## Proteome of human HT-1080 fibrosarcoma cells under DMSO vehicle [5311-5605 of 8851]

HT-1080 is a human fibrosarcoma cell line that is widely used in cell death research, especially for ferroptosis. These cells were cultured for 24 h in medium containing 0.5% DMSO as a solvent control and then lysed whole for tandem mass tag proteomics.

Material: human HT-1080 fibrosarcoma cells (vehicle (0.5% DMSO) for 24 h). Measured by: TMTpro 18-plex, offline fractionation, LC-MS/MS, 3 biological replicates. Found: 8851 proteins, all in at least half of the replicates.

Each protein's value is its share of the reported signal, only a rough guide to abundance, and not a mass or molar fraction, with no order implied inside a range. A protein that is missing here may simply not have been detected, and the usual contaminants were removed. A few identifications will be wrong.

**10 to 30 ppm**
ABCB8 – Mitochondrial potassium channel ATP-binding subunit
ABCC5 – ATP-binding cassette sub-family C member 5
ABRAXAS1 – BRCA1-A complex subunit Abraxas 1
ACAD8 – Isobutyryl-CoA dehydrogenase, mitochondrial
ACOT8 – Acyl-coenzyme A thioesterase 8
ACP2 – Isoform of P11117, Acid phosphatase 2, lysosomal
ACYP1 – Acylphosphatase-1
AIG1 – Androgen-induced gene 1 protein
AMPD3 – AMP deaminase 3
ARB2A – Cotranscriptional regulator ARB2A
ARFGEF3 – Brefeldin A-inhibited guanine nucleotide-exchange protein 3
BCAS3 – BCAS3 microtubule associated cell migration factor
BET1L – Isoform of Q9NYM9, Bet1 golgi vesicular membrane trafficking protein like
BLTP3B – Bridge-like lipid transfer protein family member 3B
BTN2A1 – Butyrophilin subfamily 2 member A1
CCDC85C – Coiled-coil domain-containing protein 85C
CCNB2 – G2/mitotic-specific cyclin-B2
CCNT2 – Cyclin-T2
CDAN1 – Codanin-1
CENPU – Centromere protein U
CEP350 – Centrosome-associated protein 350
CLDND1 – Isoform of Q9NY35, Claudin domain containing 1
CNKSR2 – Connector enhancer of kinase suppressor of ras 2
CORO1A – Coronin-1A
COX7A2L – Cytochrome c oxidase subunit 7A2-like, mitochondrial
DCAKD – Dephospho-CoA kinase domain-containing protein
DDHD1 – Phospholipase DDHD1
DGCR8 – Microprocessor complex subunit DGCR8
DHX34 – Probable ATP-dependent RNA helicase DHX34
DNAAF2 – Protein kintoun
DPH7 – Diphthine methyltransferase
EFNB1 – Ephrin-B1
ERRFI1 – ERBB receptor feedback inhibitor 1
FASTKD3 – FAST kinase domain-containing protein 3, mitochondrial
FLI1 – Isoform of Q01543, Fli-1 proto-oncogene, ETS transcription factor
GFAP – Isoform of P14136, Glial fibrillary acidic protein
GGA2 – ADP-ribosylation factor-binding protein GGA2
GINM1 – Glycoprotein integral membrane protein 1
GNPTG – Isoform of Q9UJJ9, N-acetylglucosamine-1-phosphate transferase subunit gamma
GPAT4 – Glycerol-3-phosphate acyltransferase 4
GTF2A2 – Transcription initiation factor IIA subunit 2
GUF1 – Translation factor GUF1, mitochondrial
ID1 – DNA-binding protein inhibitor ID-1
IFITM3 – Interferon-induced transmembrane protein 3
IP6K1 – Inositol hexakisphosphate kinase 1
KANSL1 – Isoform of Q7Z3B3, KAT8 regulatory NSL complex subunit 1
KDM5A – Lysine-specific demethylase 5A
KMT2C – Histone-lysine N-methyltransferase 2C
LSM5 – U6 snRNA-associated Sm-like protein LSm5
LYSMD2 – LysM and putative peptidoglycan-binding domain-containing protein 2
MAGI1 – Membrane-associated guanylate kinase, WW and PDZ domain-containing protein 1
MPC1 – Isoform of Q9Y5U8, Mitochondrial pyruvate carrier
MSANTD3 – Myb/SANT-like DNA-binding domain-containing protein 3
NAA16 – N-alpha-acetyltransferase 16, NatA auxiliary subunit
NCBP2AS2 – Protein NCBP2AS2
NCOA2 – Nuclear receptor coactivator 2
NCOA3 – Nuclear receptor coactivator 3
NDFIP1 – NEDD4 family-interacting protein 1
ORC1 – Origin recognition complex subunit 1
PDCD7 – Programmed cell death protein 7
PDE8A – High affinity cAMP-specific and IBMX-insensitive 3',5'-cyclic phosphodiesterase 8A
PFKFB4 – 6-phosphofructo-2-kinase/fructose-2,6-bisphosphatase 4
PIPSL – Putative PIP5K1A and PSMD4-like protein
PLD1 – Phospholipase D1
PLEKHF1 – Pleckstrin homology domain-containing family F member 1
PLPP6 – Polyisoprenoid diphosphate/phosphate phosphohydrolase PLPP6
PM20D2 – Xaa-Arg dipeptidase
POMGNT2 – Protein O-linked-mannose beta-1,4-N-acetylglucosaminyltransferase 2
PRDM2 – PR domain zinc finger protein 2
RAB5IF – GEL complex subunit OPTI
RAP2C – Ras-related protein Rap-2c
RDH13 – Retinol dehydrogenase 13
RIDA – 2-iminobutanoate/2-iminopropanoate deaminase
RIN2 – Ras and Rab interactor 2
RLF – Zinc finger protein Rlf
RMDN2 – Regulator of microtubule dynamics protein 2
RNF181 – E3 ubiquitin-protein ligase RNF181
RNPC3 – RNA-binding region-containing protein 3
SAMD4A – Protein Smaug homolog 1
SCARF2 – Scavenger receptor class F member 2
SCD5 – Stearoyl-CoA desaturase 5
SDC2 – Syndecan-2
SEC61G – Protein transport protein Sec61 subunit gamma
SEMA4C – Semaphorin-4C
SETMAR – Histone-lysine N-methyltransferase SETMAR
SH3PXD2A – SH3 and PX domain-containing protein 2A
SH3PXD2B – SH3 and PX domain-containing protein 2B
SLC15A4 – Solute carrier family 15 member 4
SLC25A26 – Mitochondrial S-adenosylmethionine carrier protein
SLC25A40 – Mitochondrial glutathione transporter SLC25A40
SLC52A2 – Solute carrier family 52, riboflavin transporter, member 2
SNX19 – Sorting nexin-19
SNX29 – Sorting nexin-29
SPOCK1 – Testican-1
SURF2 – Surfeit locus protein 2
SYNE3 – Nesprin-3
TEX2 – Testis-expressed protein 2
THG1L – Probable tRNA(His) guanylyltransferase
TIE1 – Tyrosine-protein kinase receptor Tie-1
TMEM132A – Transmembrane protein 132A
TMEM161B – Transmembrane protein 161B
TMEM59 – Transmembrane protein 59
TMEM9B – Transmembrane protein 9B
TNRC18 – Isoform of O15417, Trinucleotide repeat containing 18
TRIM47 – E3 ubiquitin-protein ligase TRIM47
TSC22D4 – TSC22 domain family protein 4
TSPAN3 – Tetraspanin-3
TSPAN9 – Isoform of O75954, Tetraspanin
TTC13 – Tetratricopeptide repeat protein 13
VHL – Isoform of P40337, von Hippel-Lindau tumor suppressor
WDR24 – GATOR2 complex protein WDR24
YOD1 – Ubiquitin thioesterase OTU1
ZBTB1 – Zinc finger and BTB domain-containing protein 1
ZDHHC13 – Palmitoyltransferase ZDHHC13
ZFX – Zinc finger X-chromosomal protein
ZNF48 – Zinc finger protein 48

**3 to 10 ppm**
ABL1 – Tyrosine-protein kinase ABL1
ACTR5 – Actin-related protein 5
AHDC1 – Transcription factor Gibbin
ALKBH8 – tRNA (carboxymethyluridine(34)-5-O)-methyltransferase ALKBH8
AP4B1 – AP-4 complex subunit beta-1
ARMC5 – Isoform of Q96C12, Armadillo repeat containing 5
ARRB2 – Beta-arrestin-2
ASB6 – Ankyrin repeat and SOCS box protein 6
B3GALT6 – Beta-1,3-galactosyltransferase 6
B4GALT4 – Beta-1,4-galactosyltransferase 4
B4GAT1 – Beta-1,4-glucuronyltransferase 1
BLOC1S5 – Biogenesis of lysosome-related organelles complex 1 subunit 5
BRMS1 – Isoform of Q9HCU9, BRMS1 transcriptional repressor and anoikis regulator
CARMIL2 – Capping protein, Arp2/3 and myosin-I linker protein 2
CASKIN2 – Caskin-2
CCDC117 – Coiled-coil domain-containing protein 117
CDC37L1 – Hsp90 co-chaperone Cdc37-like 1
CDC42EP4 – Cdc42 effector protein 4
CDC45 – Cell division control protein 45 homolog
CDCA3 – Cell division cycle-associated protein 3
CDCA5 – Isoform of Q96FF9, Cell division cycle associated 5
CDS2 – Phosphatidate cytidylyltransferase 2
CELSR2 – Cadherin EGF LAG seven-pass G-type receptor 2
CENPI – Centromere protein I
CEP76 – Centrosomal protein of 76 kDa
CHD6 – Chromodomain-helicase-DNA-binding protein 6
CLEC16A – Protein CLEC16A
CNOT6 – CCR4-NOT transcription complex subunit 6
COQ6 – Ubiquinone biosynthesis monooxygenase COQ6, mitochondrial
CORO2B – Coronin-2B
CTDNEP1 – CTD nuclear envelope phosphatase 1
CTPS2 – CTP synthase 2
CUEDC2 – CUE domain-containing protein 2
DAAM1 – Disheveled-associated activator of morphogenesis 1
DEF6 – Differentially expressed in FDCP 6 homolog
DENND5A – Isoform of Q6IQ26, DENN domain containing 5A
DGUOK – Deoxyguanosine kinase, mitochondrial
DIS3L – DIS3-like exonuclease 1
DNAJC30 – DnaJ homolog subfamily C member 30, mitochondrial
DTNBP1 – Dysbindin
ENDOG – Endonuclease G, mitochondrial
ENGASE – Cytosolic endo-beta-N-acetylglucosaminidase
ERCC6 – DNA excision repair protein ERCC-6
ESPL1 – Separin
EYA3 – Protein phosphatase EYA3
FAM111A – Serine protease FAM111A
FBH1 – F-box DNA helicase 1
FBN2 – Fibrillin-2
FBXO21 – F-box only protein 21
FERRY3 – Ferry endosomal RAB5 effector complex subunit 3
FGD1 – FYVE, RhoGEF and PH domain-containing protein 1
FIRRM – FIGNL1-interacting regulator of recombination and mitosis
FITM2 – Acyl-coenzyme A diphosphatase FITM2
FOXK2 – Forkhead box protein K2
FOXRED2 – FAD-dependent oxidoreductase domain-containing protein 2
GADD45B – Growth arrest and DNA damage-inducible protein GADD45 beta
GDE1 – Glycerophosphodiester phosphodiesterase 1
GNA12 – Guanine nucleotide-binding protein subunit alpha-12
GNG11 – Guanine nucleotide-binding protein G(I)/G(S)/G(O) subunit gamma-11
GPCPD1 – Glycerophosphocholine phosphodiesterase GPCPD1
GULP1 – Isoform of Q9UBP9, GULP PTB domain containing engulfment adaptor 1
HAUS5 – HAUS augmin-like complex subunit 5
HDDC2 – 5'-deoxynucleotidase HDDC2
HMGN5 – High mobility group nucleosome-binding domain-containing protein 5
HUS1 – Checkpoint protein HUS1
IER3IP1 – Immediate early response 3-interacting protein 1
IFT74 – Intraflagellar transport protein 74 homolog
ING5 – Inhibitor of growth protein 5
INPP1 – Inositol polyphosphate 1-phosphatase
INPP5A – Inositol polyphosphate-5-phosphatase A
IPO13 – Importin-13
ISCA1 – Iron-sulfur cluster assembly 1 homolog, mitochondrial
ITGA1 – Integrin alpha-1
ITGBL1 – Integrin beta-like protein 1
ITPK1 – Inositol-tetrakisphosphate 1-kinase
KAT2A – Histone acetyltransferase KAT2A
KATNB1 – Katanin p80 WD40 repeat-containing subunit B1
KDELR3 – ER lumen protein-retaining receptor 3
KDM5B – Lysine-specific demethylase 5B
KEAP1 – Kelch-like ECH-associated protein 1
KLHDC4 – Kelch domain-containing protein 4
LARP1B – Isoform of Q659C4, La ribonucleoprotein 1B
LIX1L – LIX1-like protein
LMBRD2 – G-protein coupled receptor-associated protein LMBRD2
MAGEA11 – Melanoma-associated antigen 11
MAGED1 – Melanoma-associated antigen D1
MAP3K2 – Mitogen-activated protein kinase kinase kinase 2
MCUB – Calcium uniporter regulatory subunit MCUb, mitochondrial
MDP1 – Magnesium-dependent phosphatase 1
MED10 – Mediator of RNA polymerase II transcription subunit 10
MED13 – Mediator of RNA polymerase II transcription subunit 13
MGRN1 – E3 ubiquitin-protein ligase MGRN1
MICA – MHC class I polypeptide-related sequence A
MOCS1 – Molybdenum cofactor biosynthesis protein 1
MRGBP – MRG/MORF4L-binding protein
MRPL51 – Large ribosomal subunit protein mL51
MT-ND4 – NADH-ubiquinone oxidoreductase chain 4
MTFR1L – Mitochondrial fission regulator 1-like
MTHFS – 5-formyltetrahydrofolate cyclo-ligase
MTM1 – Myotubularin
MUL1 – Mitochondrial ubiquitin ligase activator of NFKB 1
MYO1D – Unconventional myosin-Id
NFKBIB – NF-kappa-B inhibitor beta
NRBF2 – Nuclear receptor-binding factor 2
NSMCE4A – Non-structural maintenance of chromosomes element 4 homolog A
NSUN6 – tRNA (cytosine(72)-C(5))-methyltransferase NSUN6
NUDT19 – Acyl-coenzyme A diphosphatase NUDT19
OMA1 – Metalloendopeptidase OMA1, mitochondrial
OSBPL2 – Oxysterol-binding protein-related protein 2
OSBPL5 – Oxysterol-binding protein-related protein 5
PAK1 – Serine/threonine-protein kinase PAK 1
PANX1 – Pannexin-1
PCGF5 – Polycomb group RING finger protein 5
PHF20L1 – PHD finger protein 20-like protein 1
PIAS4 – E3 SUMO-protein ligase PIAS4
PIGB – Isoform of Q92521, Mannosyltransferase
PKMYT1 – Membrane-associated tyrosine- and threonine-specific cdc2-inhibitory kinase
POMK – Protein O-mannose kinase
PRR14L – Protein PRR14L
PSENEN – Gamma-secretase subunit PEN-2
PSMG3 – Proteasome assembly chaperone 3
PSMG4 – Proteasome assembly chaperone 4
PSRC1 – Proline/serine-rich coiled-coil protein 1
PSTPIP2 – Proline-serine-threonine phosphatase-interacting protein 2
PTX3 – Pentraxin-related protein PTX3
R3HCC1 – R3H and coiled-coil domain-containing protein 1
RAB43 – Ras-related protein Rab-43
RAD51AP1 – RAD51-associated protein 1
RBIS – Ribosomal biogenesis factor
RFX5 – DNA-binding protein RFX5
RILPL1 – RILP-like protein 1
RIPK2 – Receptor-interacting serine/threonine-protein kinase 2
RLIM – E3 ubiquitin-protein ligase RLIM
RNF216 – E3 ubiquitin-protein ligase RNF216
RNF34 – Isoform of Q969K3, Ring finger protein 34
RPP25L – Ribonuclease P protein subunit p25-like protein
RPS6KC1 – Ribosomal protein S6 kinase delta-1
RREB1 – Ras-responsive element-binding protein 1
RTN4RL2 – Reticulon-4 receptor-like 2
SC5D – Lathosterol oxidase
SDC1 – Syndecan-1
SEC14L1 – SEC14-like protein 1
SEMA4D – Semaphorin-4D
SEPHS2 – Selenide, water dikinase 2
SEPSECS – Isoform of Q9HD40, O-phosphoseryl-tRNA(Sec) selenium transferase
SERINC5 – Serine incorporator 5
SINHCAF – SIN3-HDAC complex-associated factor
SLCO4A1 – Solute carrier organic anion transporter family member 4A1
SMAD2 – Mothers against decapentaplegic homolog 2
SNAPC2 – snRNA-activating protein complex subunit 2
SPRY2 – Protein sprouty homolog 2
STK11IP – Serine/threonine-protein kinase 11-interacting protein
STK3 – Serine/threonine-protein kinase 3
STK32C – Serine/threonine-protein kinase 32C
STRIP2 – Striatin-interacting protein 2
SYDE1 – Rho GTPase-activating protein SYDE1
TAOK3 – Serine/threonine-protein kinase TAO3
TBCEL – Tubulin-specific chaperone cofactor E-like protein
TDRD7 – Tudor domain-containing protein 7
TGFBR1 – TGF-beta receptor type-1
TIMM22 – Mitochondrial import inner membrane translocase subunit Tim22
TMEM168 – Transmembrane protein 168
TNFRSF1A – Isoform of P19438, Tumor necrosis factor receptor superfamily member 1A
TPCN1 – Two pore channel protein 1
TSEN2 – Isoform of Q8NCE0, tRNA-intron lyase
TSEN54 – Isoform of Q7Z6J9, tRNA splicing endonuclease subunit 54
UBAP1 – Ubiquitin-associated protein 1
UBTD1 – Ubiquitin domain-containing protein 1
ZFAND1 – AN1-type zinc finger protein 1
ZFTRAF1 – Zinc finger TRAF-type-containing protein 1
ZFYVE21 – Zinc finger FYVE domain-containing protein 21
ZNF316 – Zinc finger protein 316
ZNF346 – Isoform of Q9UL40, Zinc finger protein 346
ZNF462 – Zinc finger protein 462
ZNF532 – Zinc finger protein 532
ZNF595 – Isoform of Q8IYB9, Zinc finger protein 595
ZNF655 – Zinc finger protein 655
ZNF787 – Zinc finger protein 787
ZYG11B – Protein zyg-11 homolog B